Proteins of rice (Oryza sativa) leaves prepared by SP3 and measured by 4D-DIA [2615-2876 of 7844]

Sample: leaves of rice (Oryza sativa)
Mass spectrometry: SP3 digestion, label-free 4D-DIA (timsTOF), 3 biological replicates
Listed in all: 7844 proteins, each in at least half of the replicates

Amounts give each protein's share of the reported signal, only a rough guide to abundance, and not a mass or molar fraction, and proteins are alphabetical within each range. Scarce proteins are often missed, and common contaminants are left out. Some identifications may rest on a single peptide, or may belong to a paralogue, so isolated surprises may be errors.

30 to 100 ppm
AGPL1 (Glucose-1-phosphate adenylyltransferase large subunit 1, chloroplastic/amyloplastic); AMPD (Probable AMP deaminase); B1066G12.20-1 (Os01g0242900 protein); B1130G10.20 (Cyclic phosphodiesterase); B1370C05.18-1 (Hydroxypyruvate reductase); BAK1 (LRR receptor kinase BAK1); BIP5 (Heat shock 70 kDa protein BIP5); BSL1 (Serine/threonine-protein phosphatase BSL1 homolog); CBP3 (Serine carboxypeptidase 3); CESA1 (Probable cellulose synthase A catalytic subunit 1 [UDP-forming]); CLPB2 (Chaperone protein ClpB2, chloroplastic); COI2 (Coronatine-insensitive protein homolog 2); COQ6 (Ubiquinone biosynthesis monooxygenase COQ6, mitochondrial); COX1 (Cytochrome c oxidase subunit 1); CPS4 (Syn-copalyl diphosphate synthase, chloroplastic); D14 (Strigolactone esterase D14); EXPB4 (Expansin-B4); FTIP7 (FT-interacting protein 7); GF14D (14-3-3-like protein GF14-D); GLU3 (Endoglucanase 12); GSTU1 (Probable glutathione S-transferase GSTU1); GSTZ5 (Protein IN2-1 homolog B); HAK23 (Potassium transporter 23); HCT1 (Hydroxycinnamoyltransferase 1).
HRD1 (ERAD-associated E3 ubiquitin-protein ligase HRD1); KIN14L (Kinesin-like protein KIN-14L); KSL8 (Stemar-13-ene synthase); LOC_Os03g11220 (Expressed protein); LOC_Os10g38730 (Glutathione S-transferase); LOC_Os10g39710 (Strictosidine synthase family protein, expressed); LOC_Os11g06880 (4-coumarate--CoA ligase); LOC_Os12g18630 (Expressed protein); MDAR2 (Monodehydroascorbate reductase 2, peroxisomal); nad2 (NADH dehydrogenase subunit 2); NCL2 (Sodium/calcium exchanger NCL2); NIT4 (Bifunctional nitrilase/nitrile hydratase NIT4); OJ1058_A12.145 (Os07g0538200 protein); OJ1113_G05.18-1 (Lipase-like); OJ1135_F06.5 (DNA/RNA-binding protein Alba-like domain-containing protein); OJ1699_E05.17 (FYVE-type domain-containing protein); OJ1710_H11.105-1 (CND41, chloroplast nucleoid DNA binding protein); OJ1715_A07.14 (Ras-related protein); OJ9990_A01.104 (Os08g0162600 protein); OPR11 (Putative 12-oxophytodienoate reductase 11); Os01g0108200 (Prolyl endopeptidase); Os01g0144100 (Os01g0144100 protein); Os01g0160100 (pyruvate decarboxylase); Os01g0176000 (Glycosyltransferase).
Os01g0191100 (Acidic ribosomal protein P2a-2); Os01g0276500 (Os01g0276500 protein); Os01g0279200 (COP9 signalosome complex subunit 2); Os01g0314300 (MCT-1 protein-like); Os01g0326300 (Peroxidase); Os01g0369700 (glutathione transferase); Os01g0534900 (ERD4 protein); Os01g0647100 (ADP,ATP carrier protein); Os01g0652300 (Phospholipase A1-II 4); Os01g0694900 (Clathrin assembly protein AP180 short form-like); Os01g0735900 (Glycosyltransferase); Os01g0788700 (Os01g0788700 protein); Os01g0805300 (Os01g0805300 protein); Os01g0805800 (DNA-directed RNA polymerase II 23K chain); Os01g0839700 (E2 ubiquitin-conjugating enzyme); Os01g0854000 (Os01g0854000 protein); Os01g0924900 (BRI1-KD interacting protein 112); Os01g0925200 (Enoyl coenzyme A hydratase 1, peroxisomal); Os01g0945800 (Os01g0945800 protein); Os02g0119200 (4-coumarate--CoA ligase); Os02g0120900 (Os02g0120900 protein); Os02g0135600 (Os02g0135600 protein); Os02g0176400 (Transmembrane protein 230); Os02g0177900 (Os02g0177900 protein).
Os02g0178500 (Dem protein); Os02g0202300 (Os02g0202300 protein); Os02g0217500 (Protein CLP1 homolog); Os02g0230100 (Os02g0230100 protein); Os02g0297600 (Os02g0297600 protein); Os02g0302200 (Os02g0302200 protein); Os02g0490500 (Glycosyltransferase); Os02g0491600 (Putative germin-like protein 2-1); Os02g0611400 (Os02g0611400 protein); Os02g0787800 (Diacylglycerol kinase); Os02g0813300 (F-box family protein-like); Os03g0104400 (Os03g0104400 protein); Os03g0105300 (Os03g0105300 protein); Os03g0122200 (Os03g0122200 protein); Os03g0124200 (Os03g0124200 protein); Os03g0130500 (Os03g0130500 protein); Os03g0151900 (Os03g0151900 protein); Os03g0185700 (Os03g0185700 protein); Os03g0194900 (Cytochrome b561 and DOMON domain-containing protein); Os03g0219900 (Os03g0219900 protein); Os03g0252800 (Long chain base biosynthesis protein 1a); Os03g0265400 (Large ribosomal subunit protein uL4c); Os03g0266100 (LIM-domain protein); Os03g0390400 (Cytochrome c oxidase subunit 6b-1).
Os03g0628800 (Os03g0628800 protein); Os03g0637600 (Os03g0637600 protein); Os03g0639700 (Os03g0639700 protein); Os03g0663400 (Antifungal thaumatin-like protein); Os03g0707900 (Chloroplast protein-translocon-like protein); Os03g0729200 (Os03g0729200 protein); Os03g0818100 (Multiple inositol polyphosphate phosphatase); Os03g0827700 (DEAD-box ATP-dependent RNA helicase 3, chloroplastic); Os03g0850400 (Aspartokinase); Os03g0851500 (Os03g0851500 protein); Os03g0852900 (Cleavage and polyadenylation specifity factor); Os03g63910 (Chloroplastic RNA-binding protein, with alternative splicing isoforms); Os04g0175600 (OSJNBa0039G19.10 protein); Os04g0179200 (Momilactone A synthase); Os04g0289500 (Os04g0289500 protein); Os04g0339400 (Probable aldo-keto reductase 3); Os04g0348300 (Os04g0348300 protein); Os04g0438200 (OSJNBa0006B20.17 protein); Os04g0450100 (Os04g0450100 protein); Os04g0452000 (Probable protein phosphatase 2C 41); Os04g0458300 (Aldose 1-epimerase); Os04g0469500 (Os04g0469500 protein); Os04g0506000 (Glycosyltransferase); Os04g0530700 (OSJNBa0074L08.23 protein).
Os04g0533500 (Probable ascorbate-specific transmembrane electron transporter 2); Os04g0534400 (Os04g0534400 protein); Os04g0558400 (palmitoyl-CoA hydrolase); Os04g0570800 (Methyltransferase); Os04g0605900 (Os04g0605900 protein); Os04g0614000 (2,4-dienoyl-CoA reductase [(3E)-enoyl-CoA-producing]); Os04g0656800 (Peroxidase); Os04g0674700 (4-coumarate--CoA ligase); Os05g0108800 (Cytochrome b5); Os05g0112800 (33 kDa secretory protein); Os05g0182500 (Os05g0182500 protein); Os05g0304400 (Guanosine nucleotide diphosphate dissociation inhibitor); Os05g0304600 (Lipoxygenase); Os05g0306000 (Os05g0306000 protein); Os05g0345400 (Os05g0345400 protein); Os05g0402300 (Os05g0402300 protein); Os05g0427400 (Phenylalanine ammonia-lyase); Os05g0517200 (Trehalose 6-phosphate phosphatase); Os05g0567800 (Integral membrane protein); Os05g0579000 (Os05g0579000 protein); Os06g0149900 (Cysteine synthase); Os06g0174400 (Os06g0174400 protein); Os06g0705100 (Os06g0705100 protein); Os06g0712400 (NF-E2 inducible protein).
Os07g0147900 (Ferredoxin--NADP reductase, embryo isozyme, chloroplastic); Os07g0158300 (Os07g0158300 protein); Os07g0202900 (Small ribosomal subunit protein mS29); Os07g0205700 (Os07g0205700 protein); Os07g0548900 (Os07g0548900 protein); Os07g0565600 (Os07g0565600 protein); Os07g0570300 (Insulin degrading enzyme); Os07g0618500 (Os07g0618500 protein); Os07g0639000 (Peroxidase); Os07g0664400 (Os07g0664400 protein); Os07g0673500 (Os07g0673500 protein); Os08g0136300 (33-kDa secretory protein); Os08g0175200 (Os08g0175200 protein); Os08g0242700 (ACT domain-containing protein DS12, chloroplastic); Os08g0244500 (Os08g0244500 protein); Os08g0359000 (Os08g0359000 protein); Os08g0442300 (Os08g0442300 protein); Os08g0476900 (Patatin); Os08g0496900 (Transmembrane 9 superfamily member); Os08g0559400 (Peptidyl-prolyl cis-trans isomerase); Os09g0123300 (Nodulation receptor kinase-like protein); Os09g0297000 (Ferrochelatase-1, chloroplastic); Os09g0388400 (Haloacid dehalogenase-like hydrolase-like protein); Os09g0397300 (Trehalose 6-phosphate phosphatase).
Os09g0424600 (Nucleotidase-like protein); Os09g0425900 (Os09g0425900 protein); Os09g0472100 (ABC transporter); Os09g0482200 (Os09g0482200 protein); Os09g0505300 (Acyl-[acyl-carrier-protein] hydrolase); Os09g0544900 (Os09g0544900 protein); Os09g0558000 (Probable protein phosphatase 2C 70); Os10g0456600 (Os10g0456600 protein); Os10g0464100 (Os10g0464100 protein); Os10g0518800 (Os10g0518800 protein); Os10g0527800 (glutathione transferase); Os10g0530200 (glutathione transferase); Os11g0168300 (Os11g0168300 protein); Os11g0311300 (Ribosomal RNA-processing protein 43); Os11g0687200 (Os11g0687200 protein); Os12g0125400 (Homoserine dehydrogenase); Os12g0138900 (2-isopropylmalate synthase); Os12g0170100 (Os12g0170100 protein); Os12g0277400 (RING-type E3 ubiquitin transferase); Os12g0562900 (Prefoldin subunit 3); OSJNBa0004B24.1 (RNA binding protein); OSJNBa0016N04.14 (OSJNBa0016N04.14 protein); OSJNBa0016O02.9 (indole-3-glycerol-phosphate synthase); OSJNBa0028I23.19 (ubiquitinyl hydrolase 1).
OSJNBa0030J19.9 (Os03g0408300 protein); OSJNBa0043A12.36 (UBX domain-containing protein); OSJNBa0056L09.27 (methylcrotonoyl-CoA carboxylase); OSJNBa0058E19.13 (Os10g0361000 protein); OSJNBa0078O01.3 (Trafficking protein particle complex subunit 13); OSJNBa0079B15.8 (Proteasome assembly chaperone 2); OSJNBa0079G12.5 (Os03g0733332 protein); OSJNBa0085K21.31 (Thiosulfate transferase); OSJNBb0015I11.23 (Os10g0542200 protein); OSJNBb0034B12.13 (Reticulon-like protein); OsJ_00683 (DUF8003 domain-containing protein); OsJ_00954 (Reticulon-like protein); OsJ_03216 (Uncharacterized protein); OsJ_04600 (GYF domain-containing protein); OsJ_05505 (Ubiquitin thioesterase OTU); OsJ_07113 (L-ascorbate peroxidase); OsJ_08055 (Methyltransferase type 11 domain-containing protein); OsJ_10089 (Small nuclear ribonucleoprotein Sm D3); OsJ_11791 (Exocyst complex component Sec3 PIP2-binding N-terminal domain-containing protein); OsJ_12727 (Small ribosomal subunit protein uS9c); OsJ_14236 (Peptidase C1A papain C-terminal domain-containing protein); OsJ_15109 (Agmatine deiminase); OsJ_15126 (Phosphofructokinase domain-containing protein); OsJ_15211 (OSJNBb0011N17.6 protein).
OsJ_16433 (Plant heme peroxidase family profile domain-containing protein); OsJ_16671 (Pre-mRNA cleavage factor Im 25 kDa subunit); OsJ_16797 (Leucine-rich repeat-containing N-terminal plant-type domain-containing protein); OsJ_18020 (UBA domain-containing protein); OsJ_18429 (RING-type E3 ubiquitin transferase); OsJ_19186 (Proline iminopeptidase); OsJ_19875 (1,3-beta-glucan synthase); OsJ_20538 (Transcription elongation factor SPT5); OsJ_21163 (Uncharacterized protein); OsJ_21732 (RRM domain-containing protein); OsJ_22207 (D-3-phosphoglycerate dehydrogenase); OsJ_22617 (Arogenate dehydrogenase isoform 2); OsJ_26549 (glucose-6-phosphate 1-epimerase); OsJ_27480 (NAD-dependent epimerase/dehydratase domain-containing protein); OsJ_28255 (Protein-L-isoaspartate O-methyltransferase); OsJ_28892 (glucose-6-phosphate 1-epimerase); OsJ_30308 (Cytochrome b561, DM13 and DOMON domain-containing protein); OsJ_30924 (Transcription initiation factor IIF subunit alpha); OsJ_32967 (peptidylprolyl isomerase); OsJ_33184 (Uncharacterized protein); OsJ_34153 (Xaa-Pro aminopeptidase P); OsJ_34587 (Nuclear pore complex protein); OsJ_35468 (Uncharacterized protein); OsJ_35474 (PsbP C-terminal domain-containing protein).
OsJ_36255 (LIM zinc-binding domain-containing protein); OsJ_36306 (Phenylalanine ammonia-lyase); OSK1 (Serine/threonine protein kinase OSK1); P0030H06.103-1 (COP1-interacting protein 7 (CIP7)-like protein); P0490F09.29-1 (Nucleoid DNA-binding protein cnd41, chloroplast); P0524E08.112 (Os07g0623300 protein); P0616D06.127-1 (Oligouridylate binding protein); PDIL1-5 (Protein disulfide isomerase-like 1-5); petD (Cytochrome b6-f complex subunit 4); PETs (Polyprotein of EF-Ts, chloroplastic); PHT1-1 (Inorganic phosphate transporter 1-1); PRMT5 (Protein arginine N-methyltransferase 5); PYRB (Aspartate carbamoyltransferase, chloroplastic); RAB5A (Ras-related protein Rab5A); RGP2 (Ras-related protein RGP2); RIBA2 (Probable bifunctional riboflavin biosynthesis protein RIBA 2, chloroplastic); RPS10-1/RPS10-2 (Small ribosomal subunit protein eS10z); SERK4 (LRR receptor kinase SERK2); SUS6 (Sucrose synthase 6); TRS130 (Trafficking protein particle complex II-specific subunit 130 homolog); U2AF35B (Splicing factor U2af small subunit B); YSL12 (Probable metal-nicotianamine transporter YSL12).